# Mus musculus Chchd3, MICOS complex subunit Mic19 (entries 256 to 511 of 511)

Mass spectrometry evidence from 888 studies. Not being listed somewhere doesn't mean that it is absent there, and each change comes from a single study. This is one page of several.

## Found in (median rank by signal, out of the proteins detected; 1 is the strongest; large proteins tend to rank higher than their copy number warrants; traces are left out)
small intestine; rank 1500 of 6000 (2 studies, 1200 to 1800)
testis; rank 1400 of 5200 (9 studies, middle half 1000 to 1500)
T cells; rank 1400 of 5100 (4 studies, 920 to 1700)
pelvis; rank 1500 of 6100 (1 study)
cytotoxic T cells; rank 1600 of 6600 (5 studies, 1100 to 2000)
tendon; rank 1100 of 3000 (2 studies, 650 to 1500)
pericytes; rank 1400 of 5000 (1 study)
cortical cultures (Mus musculus with Human alphaherpesvirus 1); rank 1300 of 4100 (1 study)
back skin; rank 1200 of 3600 (1 study)
3T3-L1 adipocytes; rank 1100 of 3000 (1 study)
head; rank 1500 of 5800 (1 study)
lung endothelial cells; rank 610 of 900 (1 study)
lung tumor-derived cells; rank 880 of 1800 (1 study)
ventral mesencephalon; rank 800 of 1500 (1 study)
preMegE bone marrow progenitors; rank 1400 of 4200 (1 study)
spleen T cells; rank 1200 of 3300 (1 study)
granulosa cells; rank 1200 of 3200 (1 study)
forearm bone; rank 1700 of 6400 (1 study)
Pfa1 embryonic fibroblasts; rank 930 of 1900 (1 study)
medial prefrontal cortex; rank 1000 of 2400 (1 study)
skin fibroblasts; rank 1600 of 5400 (1 study)
liver sinusoidal endothelial cells; rank 1700 of 6500 (1 study)
round spermatids; rank 1700 of 6100 (2 studies, 1700 to 1800)
LLC cells; rank 1600 of 5500 (1 study)
bone marrow inflammatory monocytes; rank 1800 of 6700 (1 study)
CT26 cells; rank 1000 of 2100 (1 study)
MH22a cells; rank 1700 of 6300 (1 study)
cortical thymic epithelial cells; rank 1200 of 2900 (1 study)
retinal progenitor cells; rank 1500 of 4700 (1 study)
ML-1 cells; rank 1900 of 7000 (1 study)
activated B cells; rank 2000 of 7800 (2 studies, 1900 to 2100)
rectus femoris muscle; rank 1200 of 2700 (1 study)
mixed forebrain culture; rank 1300 of 3300 (1 study)
preosteoclasts; rank 1700 of 5600 (1 study)
cone photoreceptors; rank 760 of 1100 (1 study)
embryo head; rank 2000 of 7400 (1 study)
mammary tumor cells; rank 1200 of 2800 (2 studies, 910 to 1500)
neuroblastoma tumor; rank 2100 of 8200 (2 studies, 1500 to 2700)
spinal cord macrophages; rank 2100 of 8400 (1 study)
alveolar macrophages; rank 1500 of 4000 (1 study)
NCU10K cells; rank 1400 of 3600 (1 study)
tail tendon; rank 1100 of 2300 (1 study)
Ba/F3 cells; rank 1700 of 4900 (3 studies, 770 to 1800)
Th2 cells; rank 2000 of 7200 (2 studies, 1300 to 2700)
gastruloids; rank 1700 of 5000 (1 study)
pre-B cells; rank 1300 of 3000 (2 studies, 1100 to 1600)
oocytes and preimplantation embryos; rank 1200 of 2600 (1 study)
corpus callosum; rank 1800 of 5100 (2 studies, 1200 to 2300)
bone marrow monocytes; rank 1600 of 4100 (1 study)
splenic CD4+ T cells; rank 1000 of 1700 (1 study)
Hoxb8-derived neutrophils; rank 1600 of 3900 (1 study)
AML cells; rank 1900 of 5600 (1 study)
skin; rank 1300 of 2600 (4 studies, 910 to 1500)
RIL-175 cells; rank 1100 of 1900 (1 study)
muscle satellite cells; rank 1400 of 2700 (1 study)
Pfa1 cells; rank 1700 of 4100 (1 study)
lens; rank 1500 of 3100 (2 studies, 1200 to 1700)
LSK hematopoietic stem and progenitor cells; rank 1000 of 1500 (1 study)
bone marrow pro/pre-B cells; rank 1700 of 4200 (1 study)
aortic root; rank 1300 of 2400 (1 study)
activated T cells; rank 1300 of 2300 (1 study)
bone marrow-derived macrophages (Mus musculus with Mycobacterium avium); rank 1300 of 2100 (1 study)
T-cell blasts; rank 1800 of 4100 (1 study)
lung neutrophils; rank 1800 of 4000 (2 studies, 1200 to 2400)
hippocampal slice culture; rank 1200 of 1800 (1 study)
ear dermis; rank 1300 of 2000 (1 study)
back skin dermis; rank 1300 of 1900 (1 study)
TtT/GF cells; rank 1300 of 2000 (1 study)
MPC3 cells; rank 1500 of 2500 (1 study)
forepaw; rank 1800 of 3500 (1 study)
neocortex; rank 2200 of 5100 (1 study)
calvaria; rank 2200 of 4600 (1 study)
bone marrow neutrophils; rank 2000 of 4000 (3 studies, 1700 to 2200)
activated CD4+ T cells; rank 2200 of 4600 (2 studies, 1500 to 2900)
lung fibroblasts; rank 2800 of 7100 (1 study)
neural retina; rank 2700 of 6200 (2 studies, 700 to 4600)
lineage-negative bone marrow cells; rank 2400 of 4000 (1 study)
synovial fluid cells; rank 2200 of 3100 (1 study)
liver endothelial cells; rank 2600 of 4100 (1 study)
blood myeloid cells; rank 3800 of 6000 (1 study)

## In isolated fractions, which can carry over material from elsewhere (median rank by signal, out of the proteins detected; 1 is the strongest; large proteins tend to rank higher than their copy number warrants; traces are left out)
prostate dorsolateral lobe, extracellular matrix; rank 51 of 1200 (1 study)
brown adipocytes, mitochondria; rank 98 of 3200 (1 study)
heart, membranes; rank 140 of 3800 (2 studies, 120 to 160)
hippocampus, autophagic vesicles; rank 110 of 1800 (1 study)
GT1-7 cells, mitochondria; rank 160 of 3400 (1 study)
GT1-7 cells, light organelle pellet; rank 170 of 3500 (1 study)
kidney, mitochondria; rank 100 of 1100 (2 studies, 97 to 110)
heart, integral membranes; rank 100 of 1100 (1 study)
C2C12 cells, nucleus; rank 230 of 5800 (1 study)
kidney, nuclear extract; rank 260 of 7200 (1 study)
skeletal muscle, mitochondria; rank 82 of 680 (2 studies, 67 to 97)
heart, mitochondria; rank 100 of 890 (16 studies, middle half 72 to 120)
skeletal muscle, insoluble fraction; rank 170 of 1800 (1 study)
brain, mitochondrial-derived vesicles; rank 76 of 330 (1 study)
brown adipose tissue, mitochondria; rank 140 of 1100 (7 studies, 59 to 200)
striatum, synaptic mitochondria; rank 150 of 1000 (1 study)
spleen, integral membranes; rank 220 of 2200 (1 study)
bone marrow-derived dendritic cells, phagosomes; rank 220 of 2300 (1 study)
prefrontal cortex, synaptic membranes; rank 270 of 3100 (1 study)
striatum, synaptic membranes; rank 260 of 2700 (2 studies, 210 to 310)
skeletal muscle, integral membranes; rank 180 of 1100 (1 study)
brain, mitochondria; rank 280 of 2400 (3 studies, 130 to 310)
stem cells, chromatin; rank 380 of 4300 (1 study)
hippocampus, synaptic membranes; rank 330 of 2900 (1 study)
inferior colliculus, synaptosome-enriched P2 fraction; rank 440 of 4700 (1 study)
cerebellum, synaptic membranes; rank 360 of 3000 (1 study)
brain and spinal cord, myelin; rank 430 of 4400 (1 study)
kidney, integral membranes; rank 270 of 1700 (1 study)
striatum, crude synaptosomes; rank 190 of 830 (1 study)
B16-F10 cells, protein aggregates; rank 250 of 1400 (1 study)
liver, mitochondria; rank 290 of 1800 (8 studies, middle half 180 to 360)
liver, nuclear extract; rank 550 of 6500 (1 study)
skeletal muscle, soluble fraction; rank 380 of 3100 (1 study)
retina, membranes; rank 450 of 4200 (1 study)
lung, integral membranes; rank 340 of 2200 (1 study)
spinal cord, insoluble fraction; rank 450 of 3800 (1 study)
urinary bladder, integral membranes; rank 310 of 1800 (1 study)
triceps brachii muscle, soluble fraction; rank 200 of 720 (1 study)
brain, synaptosomes; rank 310 of 1800 (1 study)
neocortex, polysomes; rank 330 of 2000 (1 study)
intestinal organoids, mitochondria; rank 390 of 2700 (1 study)
intestine, integral membranes; rank 340 of 1900 (1 study)
embryonic stem cells, mitotic chromosomes; rank 440 of 3100 (1 study)
synaptosomes; rank 390 of 2300 (2 studies, 350 to 420)
skeletal muscle, myofibrillar fraction; rank 280 of 1100 (1 study)
striatum, synaptosomes; rank 760 of 7800 (1 study)
striatum synaptosomes, synaptosomes; rank 440 of 2500 (1 study)
primary hepatocytes, culture medium; rank 480 of 2900 (1 study)
cerebral cortex, synaptic fraction; rank 370 of 1700 (1 study)
hippocampus, synaptosomes; rank 620 of 4800 (5 studies, 190 to 930)
hippocampus, P2 membrane fraction; rank 480 of 2900 (1 study)
lung, insoluble fraction; rank 410 of 2000 (1 study)
brain, myelin; rank 300 of 1000 (1 study)
cerebral cortex, synaptic membranes; rank 320 of 1100 (1 study)
cerebral cortex, synaptosomes; rank 810 of 6400 (2 studies, 740 to 870)
gastrocnemius muscle, soluble fraction; rank 680 of 4300 (1 study)
retina photoreceptor segments, photoreceptor segments; rank 580 of 3000 (1 study)
primary hepatocytes, insoluble fraction; rank 490 of 2200 (1 study)
iKras PDAC cells, OOPS organic phase; rank 550 of 2600 (1 study)
kidney, extracted fraction; rank 540 of 2300 (1 study)
forebrain, integral membranes; rank 500 of 1900 (1 study)
frontal cortex, synaptosomes; rank 620 of 3000 (1 study)
lung, nuclear extract; rank 990 of 7400 (1 study)
gonadal white adipocytes, culture medium; rank 1000 of 6900 (1 study)
tail tendon, soluble fraction; rank 630 of 2600 (1 study)
embryonic stem cells, nucleus; rank 890 of 4900 (2 studies, 420 to 1400)
liver, membranes; rank 790 of 3500 (1 study)
liver, cytoplasm; rank 1100 of 6600 (1 study)
bone marrow, membranes; rank 1300 of 8500 (1 study)
brain, membranes; rank 930 of 3900 (3 studies, 560 to 1000)
mesothelial cells, membranes; rank 1200 of 6000 (1 study)
RAW264.7 cells, phagosomes; rank 800 of 2800 (1 study)
heart left ventricle, soluble fraction; rank 1200 of 5500 (1 study)
brain, synaptoneurosomes; rank 1100 of 4300 (1 study)
cerebral cortex, synaptoneurosomes; rank 1200 of 5500 (2 studies, 440 to 2000)
small intestinal epithelial cells, membranes; rank 1600 of 6400 (1 study)
brain microvessels, microvascular fragments; rank 2200 of 9100 (1 study)

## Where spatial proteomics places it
mitochondrion; cortical neurons, primary neurons, liver, E14TG2a cells, RAW264.7 cells

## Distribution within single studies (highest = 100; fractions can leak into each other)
heart mitochondria 100, brown adipose tissue mitochondria 77, kidney mitochondria 39, liver mitochondria 28
right ventricle 100, left ventricle 49, left atrium 41, right atrium 30
heart 100, cerebellum 79, telencephalon 56, kidney 55, down to lung 34
kidney 100, lung 44, thymus 14, spleen 12
kidney 100, liver 55, brain 50
heart 100, kidney 42, skeletal muscle 37, stomach 26, down to small intestine 9
dorsal spinal cord 100, sciatic nerve 73, dorsal root ganglion 61, paw skin 44
fractions of neural stem cells: whole 100, cytosol 50, nucleus 40
fractions of 4T1 cells: blebbisomes 100, 2800 g pellet 75, large extracellular vesicles 13, motile vesicles 4, down to small extracellular vesicles 1

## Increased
brain of C57BL/6J mice | 4 weeks vs 1 week of age | 2.3x (n=9)
mouse embryonic fibroblasts and early iPSC colonies during reprogramming with Yamanaka factors | CYLD-deficient vs wild-type, day 3 of reprogramming | 1.6x (n=3)
mouse embryonic fibroblasts and early iPSC colonies during reprogramming with Yamanaka factors | CYLD-deficient vs wild-type, day 4 of reprogramming | 1.6x (n=3)
gastrocnemius muscle of adult male mice | COX10 knockout vs wild type | 1.5x (n=3)
mouse HL-1 cardiomyocyte cells | hypoxia (10% O2) 48 h vs normoxia | 1.5x (n=3)
kidney of C57BL/6J mice | 4 weeks vs 1 week of age | 2.6x (n=10)
ultrapure mitochondria isolated from liver of adult male C57BL/6N mice on a chow diet | IMT vs vehicle, both on a chow diet | 1.6x (n=3)
ultrapure mitochondria isolated from liver of adult male C57BL/6N mice on a high-fat diet | IMT vs vehicle, both on a high-fat diet | 1.6x (n=3)
liver of mice | liver-specific Lonp1 knockout vs wild type | 1.8x (n=3)
mouse lung tumor-derived cells expressing Eml4-Alk variant 3 | lorlatinib vs DMSO | 1.8x (n=4)
cultured primary mouse mast cells | IgE and IL-4 vs untreated | 1.6x (n=4)
cultured primary mouse mast cells | IgE and IL-33 vs untreated | 1.8x (n=4)
cultured primary mouse mast cells | IL-4 and IL-33 vs untreated | 2x (n=4)
cultured primary mouse mast cells | IgE, IL-4 and IL-33 vs untreated | 1.9x (n=4)
mouse embryonic fibroblast (MEF) cells | osmotic stress (sucrose 450 mosm/L, 24 h) vs control medium, both mock transfected | 1.6x (n=5)
oocytes isolated from mouse ovaries | postnatal day 15 vs day 10 | 1.6x (n=6)
subcutaneous white adipose tissue of male C57BL/6J mice | cold (5 °C) vs thermoneutral (30 °C), 3 weeks | 3.8x (n=5)
testis of six-week-old male C57 mice | NHWD870 (4 mg/kg, 3 weeks) vs untreated | 1.4x (n=3)

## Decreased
3T3-L1 adipocytes differentiated in culture | Lactobacillus reuteri lysate vs untreated, day 8 of differentiation | 2x (n=4)
mouse 661W photoreceptor-derived cells | 50 uM H2O2 for 12 h vs untreated | 1.3x (n=3)
secreted proteins in concentrated culture supernatant of mouse 9091 pancreatic cancer cells | trametinib plus nintedanib (3 days) vs untreated | quantified only in 9091 control (n=3)
decellularized extracellular matrix of colon from mice | DSS colitis day 80 vs healthy | 2.7x (n=5)
EpCAM+ colonic epithelial cells sorted from distal colon of C57BL/6 mice | wild-type C. rodentium-attached cells (6 dpi) vs uninfected | 1.8x (n=3)
EpCAM+ colonic epithelial cells sorted from distal colon of C57BL/6 mice | CRM12 C. rodentium-attached cells (6 dpi) vs uninfected | 1.6x (n=3)
in vitro activated cytotoxic T lymphocytes from mouse, maintained in IL-2 | Usp30 knockout vs wild type, IL-2 maintained | 2.3x (n=4)
in vitro activated cytotoxic T lymphocytes from mouse, maintained in IL-2 | Usp30 knockout vs wild type, both restimulated with anti-CD3 for 4.5 h | 2.8x (n=4)
in vitro activated cytotoxic T lymphocytes from mouse, maintained in IL-2 | Usp30 knockout vs wild type, both restimulated with anti-CD3 for 4.5 h plus cycloheximide | 2.6x (n=4)
mouse E14Tg2a embryonic stem cells | serum/LIF steady state vs 2iL ground state | 1.5x (n=3)
epididymal visceral white adipose tissue of mice | 8 weeks high-fat diet vs 8 weeks regular chow | 2.3x (n=5)
medium conditioned for 24 h by gonadal white adipose tissue adipocytes from high-fat-diet-fed mice | medium from Atg7 knockout adipocytes vs medium from wild type adipocytes, both on high-fat diet | 2.1x (n=4)
mitochondria isolated from hearts of mice | intermittent time-restricted feeding vs ad libitum feeding, in wild type | 1.6x (n=4)
heart tissue of mice | heterozygous Chchd10 mutant knock-in vs wild type | 2.3x (n=4)
Percoll-purified mitochondria from hearts of mice | Mterf4 knockout vs control | 1.9x (n=4)
NP-40 soluble fraction of left ventricles of 14-17 week old mice | Rbm20 P635L knock-in vs wild type | 1.4x (n=6)
NP-40 soluble fraction of left ventricles of 14-17 week old mice | Rbm20 R636Q knock-in vs wild type | 1.5x (n=6)
kidney of adult mice | unilateral ureteral obstruction vs sham operation | 2.9x (n=5)
liver of C57BL/6N-background mice | Apc/Smad4 intestinal cancer cachexia vs wild-type littermates, females | 1.3x (n=2)
liver of C57BL/6N-background mice | Apc/Smad4 intestinal cancer cachexia vs wild-type littermates, males | 1.6x (n=2)
liver of BALB/c nude mice | SEKI melanoma xenograft cachexia vs tumour-free controls, females | 1.3x (n=2)
lung tissue of mice | bleomycin vs saline, in Vcan heterozygous mice | 1.5x (n=3)
mouse NIH-3T3 fibroblasts | valinomycin with oleic acid vs valinomycin alone | 3.9x (n=3)
right ventricle of mice | Pkp2 conditional knockout vs control | 2.2x (n=5)
superior mesenteric artery of 14-week-old mice | smooth muscle-specific LRP1 knockout vs wild type | 2.7x (n=4)

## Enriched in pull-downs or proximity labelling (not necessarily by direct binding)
immunoprecipitates from the cytoplasmic fraction of mouse B16 melanoma cells | anti-EZH2 pull-down vs IgG control | quantified only in EZH2 IP (n=3)
APEX2 proximity-labelling streptavidin pull-downs from mouse C2C12 myoblasts | Twinkle-K320E-APEX2 vs empty vector | quantified only in K320E-APEX2 (n=3)
anti-AP-2α pull-downs from embryonic mouse telencephalon (cortex) lysates vs anti-IgG pull-downs from embryonic mouse telencephalon (cortex) lysates | AP-2α pull-down vs control IgG | quantified only in AP-2α pull-down (n=5)
anti-FLAG pull-downs from Eif4a2-knockout mouse embryonic stem cells | FLAG-Eif4a2 isoform 1 pull-down vs empty FLAG vector | 4x (n=3)
hearts of adult mice | anti-Yap IP vs IgG control IP | 13x (n=8)
TRAP eluates from hearts of RiboTag mice | HA ribosome pull-down vs control without HA, sham surgery | 2.2x (n=4)
anti-FLAG pull-downs from testis of adult mice | FLAG knock-in pull-down vs control pull-down | quantified only in FLAG knock-in (n=2)
streptavidin pull-downs from nuclear lysates of mouse TNG-A embryonic stem cells with BirA | tagged Zbtb2 pull-down vs no-bait control pull-down | quantified only in Zbtb2 bait (n=3)

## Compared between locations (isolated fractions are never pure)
extracellular vesicles from mouse 4T1 breast cancer cells | MoVes vs large EVs | 3.8x lower (n=3)
Mus musculus brain | MDVs vs parental mitochondria, PINK1 wild-type | 3.4x higher (n=3)
Mus musculus brain | MDVs vs parental mitochondria, PINK1 knockout | 3.7x higher (n=3)
Mus musculus | dorsal spinal cord vs dorsal root ganglia | 1.6x higher (n=6)
Mus musculus | heart vs skeletal muscle | 2.1x higher (n=4)
Mus musculus | kidney vs brain | 2x higher (n=2)
Mus musculus nuclear extract | kidney vs liver, ZT4 | 2x higher (n=3)
Mus musculus nuclear extract | kidney vs liver, ZT7 | 3.5x higher (n=3)
Mus musculus | abscess vs cortex, 4 days post infection | 2.5x lower (n=3)
Mus musculus mitochondria | liver vs heart | 3.5x lower (n=5)
Mus musculus | lung vs kidney | 2.5x lower (n=3)
Mus musculus membranes | lung vs liver | 2.5x lower (n=3)
mouse neural stem cells | nucleus vs whole cell input | 2.3x lower (n=4)
Mus musculus | sorted mast cells vs total peritoneal exudate cells | 1.5x higher (n=6)
Mus musculus | outer nuclear layer vs photoreceptor segments, in control mice | 13x lower (n=6)
heart tissue of mice | right atrium vs right ventricle | 2.8x lower (n=3)
Mus musculus | epithelial cell-enriched fraction vs whole jejunum tissue | 2x higher (n=9)
Mus musculus T-cell blasts | TIS vs parental cell lysate | 1.7x lower (n=3)
Mus musculus T-cell blasts | exosomes vs parental cell lysate | 2.3x lower (n=3)
Mus musculus | telencephalon vs cerebellum | 1.4x lower (n=4)

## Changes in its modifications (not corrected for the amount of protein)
S112 phosphorylation (Q9CRB9): mouse 3T3-L1 adipocytes differentiated in culture | TNF vs untreated, both unstimulated | 2.8x higher (n=4)
S113 phosphorylation (Q9CRB9): mouse 3T3-L1 adipocytes differentiated in culture | TNF vs untreated, both insulin-stimulated | 2.2x higher (n=4)
S113 phosphorylation (Q9CRB9): mouse 3T3-L1 adipocytes differentiated in culture | TNF vs untreated, both unstimulated | 2.3x higher (n=4)
S205 phosphorylation (Q9CRB9): mouse 3T3-L1 adipocytes differentiated in culture | chronic insulin vs untreated, both insulin-stimulated | 1.7x higher (n=4)
S29 phosphorylation (Q9CRB9): mouse 3T3-L1 adipocytes differentiated in culture | dexamethasone vs untreated, both insulin-stimulated | 2.6x higher (n=4)
S29 phosphorylation (Q9CRB9): mouse 3T3-L1 adipocytes differentiated in culture | TNF vs untreated, both insulin-stimulated | 2x higher (n=4)
S29 phosphorylation (Q9CRB9): mouse 3T3-L1 adipocytes differentiated in culture | dexamethasone vs untreated, both unstimulated | 2.3x higher (n=4)
S29 phosphorylation (Q9CRB9): mouse 3T3-L1 adipocytes differentiated in culture | TNF vs untreated, both unstimulated | 1.9x higher (n=4)
S50 phosphorylation (Q9CRB9): cortex of 4-6 week-old mice | TrkC D240A;D242A knock-in vs wild type | 1.4x lower (n=4)
S51 phosphorylation (Q9CRB9): mouse 3T3-L1 adipocytes differentiated in culture | insulin (100 nM, 10 min) vs no insulin, in antimycin A-treated cells | 2.7x lower (n=4)
S51 phosphorylation (Q9CRB9): mouse 3T3-L1 adipocytes differentiated in culture | chronic insulin vs untreated, both insulin-stimulated | 2.4x lower (n=4)
S58 phosphorylation (Q9CRB9): mouse 3T3-L1 adipocytes differentiated in culture | LY2090314 (100 nM, 20 min) vs DMSO | 5.7x higher (n=4)
S58 phosphorylation (Q9CRB9): mouse 3T3-L1 adipocytes differentiated in culture | chronic insulin vs untreated, both insulin-stimulated | 1.6x lower (n=4)
S58 phosphorylation (Q9CRB9): mouse 3T3-L1 adipocytes differentiated in culture | TNF vs untreated, both insulin-stimulated | 2.5x higher (n=4)
S58 phosphorylation (Q9CRB9): mouse 3T3-L1 adipocytes differentiated in culture | chronic insulin vs untreated, both unstimulated | 2.2x lower (n=4)
S58 phosphorylation (Q9CRB9): quiescent primary lung fibroblasts from mice, grown to confluence in culture | 32 °C vs 37 °C, both in 350 mOsm/l medium | 1.9x lower (n=2)
Y53 phosphorylation (Q9CRB9): mouse 3T3-L1 adipocytes differentiated in culture | chronic insulin vs untreated, both insulin-stimulated | 4.7x lower (n=4)
Y53 phosphotyrosine (Q9CRB9): mouse NMuMG mammary epithelial cells stably expressing the indicated construct | Fgfr2 lacking exon 18 vs full-length Fgfr2 | 1.7x higher (n=3)